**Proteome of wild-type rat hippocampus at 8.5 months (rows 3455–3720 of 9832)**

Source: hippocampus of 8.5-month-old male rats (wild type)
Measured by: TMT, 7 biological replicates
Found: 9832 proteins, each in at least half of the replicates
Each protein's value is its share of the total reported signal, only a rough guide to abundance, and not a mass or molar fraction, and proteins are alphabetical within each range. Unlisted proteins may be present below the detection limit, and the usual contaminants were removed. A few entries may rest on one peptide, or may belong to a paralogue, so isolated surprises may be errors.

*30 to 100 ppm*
Abcb10 [Q5FVL8]; Abcd2 [Q9QY44]; Abhd11 [D3ZXK4]; Acad10 [F1LSP2]; Adcy3 [G3V6I2]; Adhfe1 [Q4QQW3]; Adi1 [Q562C9]; Aftph [D3ZQQ1]; Aif1 [P55009]; Amz2 [Q400C7]; Ankrd28 [F1M400]; Ankrd29 [F1M3B1]; Ano3 [F1M0A0]; Ap3s2 [A0A0G2K302]; Apba2 [O35431]; Apip [D3ZUI1]; Arfgap3 [Q4KLN7]; Arfip1 [Q9JHU5]; Arid1b [F1LNP1]; Armh3 [D3ZZE3]; Arpc1b [O88656]; Asmtl [D4AA35]; Atp6ap2 [Q6AXS4]; Atp6v1g1 [B2GUV5]; Atpaf1 [D3ZY50]; Babam2 [Q6P7Q1].
Bmpr2 [F1LQC5]; Brinp2 [Q8K1M8]; Bud31 [O70454]; Capg [Q6AYC4]; Carmil1 [A0A0G2JXG7]; Ccdc124 [D3ZUL1]; Ccdc50 [Q810U0]; Cdipt [P70500]; Chmp4b [M0RCH6]; Clcn4 [Q56A19]; Clptm1 [B2RYF6]; Clstn3 [G3V7J1]; Cnbp [P62634]; Cnpy3 [G3V828]; Cog4 [D3ZZM3]; Commd8 [B0K015]; Commd9 [Q3MIE7]; Cops7b [D3ZU52]; Coq6 [Q68FU7]; Cpne8 [B5DEX3]; Cpsf7 [Q5XI29]; Csmd1 [E9PT92]; Cstf2 [B4F7F1]; Ctnnbl1 [Q4V8K2]; Cygb [Q921A4]; Cyp51a1 [Q64654].
Cyth1 [B2GUV0]; Dcxr [Q920P0]; Ddn [P50617]; Ddx21 [Q3B8Q1]; Ddx3x [A0A0G2K719]; Dennd1a [F1M241]; Dennd4b [F1LTT7]; Dhodh [Q63707]; Dnajc19 [M0R6L8]; Dtd1 [B0K014]; Dync2h1 [Q9JJ79]; Dyrk1a [Q63470]; Ecsit [Q5XIC2]; Eif3k [A0A0G2JU77]; Elac2 [G3V6F5]; Elavl3 [Q76IJ9]; Emc2 [B0BNG0]; Emd [Q6PCU4]; Ephb3 [D3ZH39]; Erbin [M0R9T2]; Ermp1 [Q6UPR8]; Evi5 [D3ZJN9]; Fam110b [Q5BJX5]; Fam171a2 [D3ZT47]; Fau [P62864]; Fbxo21 [F1M5Q6].
Fcsk [A0A0G2JVI4]; Fhl2 [O35115]; Frmpd4 [D4A3K7]; Fxn [M0RAK4]; Gab1 [A0A0G2JZD5]; Gabarapl1 [Q0VGK0]; Gabra5 [P19969]; Galc [G3V6H1]; Galns [A0A0G2K4H6]; Galnt2 [A0A0G2JU25]; Gc [P04276]; Get4 [F1LXF5]; Glyr1 [Q5RKH0]; Gna12 [Q63210]; Gpr37l1 [B4F7C1]; Gprin3 [D3ZF21]; Gramd1b [D3ZYJ5]; Gria4 [G3V6W1]; Grk3 [A0A0G2K9S3]; Gsdmd [A0A096MJ11]; H2az2 [D4AEC0]; Hap1 [P54256]; Hdhd5 [D3ZQB6]; Hebp2 [D3ZHC4]; Hmgb3 [B0BN99]; Hnrnph3 [D4ABK7].
Hspb1 [G3V913]; Ift140 [F1LY69]; Igf1r [P24062]; Ighm [F1LM30]; Ipcef1 [Q80VL0]; Islr2 [M0R4G0]; Isoc2b [M0RAK2]; Isyna1 [Q6AYK3]; Itih4 [Q5EBC0]; Kcnn2 [P70604]; Kif3c [O55165]; Lama5 [F1MAN8]; Lamp2 [P17046]; Lamtor2 [D4A465]; Larp6 [D3ZCR5]; Lars2 [A0A0G2K9E5]; Lima1 [F1LR10]; LOC102553099 [M0RBI3]; LOC681355 [F1M1A6]; Lpcat4 [D3ZR52]; Lpgat1 [F1LTX8]; Lpin2 [A0A0G2JY62]; Lrrc8c [Q498T9]; Lrrfip2 [Q4V7E8]; Lsm4 [D4A2C6]; Ltn1 [F1M9Q3].
Lynx1 [D4A6F2]; Lzic [Q5PQN7]; Map2 [F1MAQ5]; Map3k7 [P0C8E4]; Mcat [D3ZPF2]; Mcee [D4A197]; Mdga1 [A0A140TAF4]; Meak7 [D4A255]; Mib1 [D3ZUV2]; Mief1 [Q5XIS8]; Miga2 [D3Z899]; Mindy2 [D3ZWA1]; Mkln1 [Q99PV3]; Mlst8 [G3V7F1]; Mrpl1 [D3ZFE9]; Mrps15 [Q5XI37]; Mrps26 [Q9EPJ3]; Mrps34 [D4ABM5]; Mrps35 [D4A9Z6]; Mrps5 [D3ZYT2]; Mrps7 [Q5I0K8]; Msra [Q923M1]; Msrb2 [Q4FZX5]; Mtif2 [F7FDM3]; Mtus2 [A0A0G2K4U7]; Mvb12b [D4A732].
Myo9b [Q63358]; Ncbp2 [B1WC40]; Ncor2 [A0A0G2JU91]; Ndufa11 [Q80W89]; Ndufb1 [P0DN35]; Ngly1 [Q5XI55]; Nrbp1 [Q3SWT7]; Nucb2 [Q9JI85]; Nyap2 [F1M3A4]; Ociad2 [D4A4Q4]; Otud7a [D4ABZ4]; Pcbd2 [M0RCX0]; Pcbp3 [Q6AY48]; Pcbp4 [D3ZCS3]; Pcnp [Q7TP40]; Pgm5 [D3ZVR9]; Phaf1 [O08654]; Pigs [Q5XI31]; Pik3ca [A0A0G2K344]; Pkml1 [M0RD14]; Pld1 [F1LMG4]; Plgrkt [D4ACN8]; Plin4 [M0R7S5]; Pnkd [F1M1E4]; Poldip3 [D4A2B0]; Pomgnt2 [Q5NDF0].
Ppcs [D4A6X7]; Ppig [G3V6Y9]; Ppm1g [F1LNI5]; Ppp1r1a [P19103]; Ppp3cc [E2CWF0]; Pptc7 [D4A520]; Preb [G3V6W2]; Prkci [F1M7Y5]; Prpf3 [A0A0G2JTI7]; Psph [Q5M819]; Ptdss1 [A0A0G2K2U0]; Ptpn3 [A0A096MJT2]; Ptprf [Q64604]; Rabep2 [Q62835]; Rad23a [A0A0G2K7M2]; Rad50 [Q9JIL8]; Ranbp9 [F1LVV3]; Rapgef1 [F1M8L9]; Rasa2 [Q63713]; Rbm26 [D3ZRG7]; Rfx2 [A0A0G2K7V5]; Rgs17 [F1M0G0]; Rhot2 [Q7TSA0]; Rictor [F1M4J0]; Rnasel [G3V915]; Rpap3 [Q68FQ7].
Rps20 [P60868]; Rps6kc1 [A0A0G2KB60]; Rras [D3Z8L7]; Sec11a [P42667]; Selenoo [A0A0G2K1N9]; Septin9 [Q9QZR6]; Serpinc1 [Q5M7T5]; Sh2d5 [D3ZWT6]; Shc3 [G3V7V0]; Shfl [A0A140TAE2]; Slc22a23 [Q9QZG1]; Slc25a27 [Q6R5J6]; Slc4a7 [Q9R1N3]; Slc7a8 [Q9WVR6]; Smad4 [O70437]; Smarca4 [Q8K1P7]; Sntb2 [D3ZMX6]; Snu13 [P55770]; Snx18 [D3ZZ38]; Sphk2 [Q6AYB2]; Spred1 [Q3C2P9]; Spryd7 [Q5M7T2]; Stk32c [D4A3D9]; Strip2 [A0A0G2JT26]; Stx8 [Q9Z2Q7]; Sumo1 [Q5I0H3].
Sumo2 [P61959]; Syt5 [P47861]; Tbc1d4 [D3Z881]; Tbk1 [D4A7D3]; Tbl2 [A0A096MJZ2]; Tcof1 [D4A206]; Tesc [D3ZTN1]; Tgfbrap1 [A0A0G2JV19]; Tigar [Q566D2]; Tm9sf4 [Q4KLL4]; Tmem11 [B0BN86]; Tmem132a [G3V963]; Tmf1 [A0A0G2JZ48]; Tnfrsf8 [F1LNN5]; Tnrc6b [F1LV37]; Tp53i11 [B3DMA0]; Trmu [B1WC37]; Tspan2 [Q9JJW1]; Ttc19 [D4A6D7]; Ttc39c [A0A0G2JXC8]; Ubl5 [A9UMW0]; Ubqln2 [D4AA63]; Upf2 [D3ZT03]; Uqcr10 [A0A0G2K8Q8]; Vldlr [F1LPV2]; Wdr45b [Q2MCP5].
Wdr5 [Q498M4]; Wdr77 [Q4QR85]; Ythdc2 [D3ZIV8]; Zfp207 [Q498C9]; Zfp483 [Q99PJ8]; Zw10 [Q4V8C2].